**G6PD, Glucose-6-phosphate 1-dehydrogenase in Equus caballus**

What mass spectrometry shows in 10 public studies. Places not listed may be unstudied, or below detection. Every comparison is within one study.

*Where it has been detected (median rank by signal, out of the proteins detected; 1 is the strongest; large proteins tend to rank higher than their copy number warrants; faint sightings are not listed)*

myofibroblasts | no. 120 of 3200 (1 study)
synovial fluid | no. 73 of 670 (1 study)
common digital extensor tendon | no. 440 of 3800 (1 study)
endometrium | no. 320 of 2000 (1 study)
superficial digital flexor tendon | no. 570 of 4600 (1 study)
deep digital flexor tendon | no. 540 of 3900 (1 study)
dental pulp | no. 330 of 880 (1 study)
left atrium | no. 800 of 3100 (3 studies, 530 to 1100)
yolk sac fluid | no. 380 of 660 (1 study)
right atrium | no. 960 of 3900 (2 studies, 820 to 1100)
right ventricle | no. 1200 of 4600 (1 study)
left ventricle | no. 1300 of 3600 (2 studies, 1100 to 1500)
articular cartilage | no. 1300 of 3000 (1 study)